# Pseudomonas aeruginosa gloB, Hydroxyacylglutathione hydrolase

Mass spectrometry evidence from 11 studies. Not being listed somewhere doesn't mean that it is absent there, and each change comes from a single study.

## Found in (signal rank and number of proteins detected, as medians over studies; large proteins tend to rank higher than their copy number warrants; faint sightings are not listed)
- cultured cells | no. 1100 of 2900 (10 studies, middle half 910 to 1500)
- cultured cells (Pseudomonas aeruginosa with Pseudomonas phage phiKZ) | no. 2100 of 3300 (1 study)
- cultured cells (Pseudomonas aeruginosa with Pseudomonas phage WCHPA-P1) | no. 2400 of 3400 (1 study)

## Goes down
- Pseudomonas aeruginosa clinical isolate LESB58 grown in cation-adjusted Mueller-Hinton broth | carbenicillin (4 h) vs untreated 4 h control | 1.6-fold (n=4)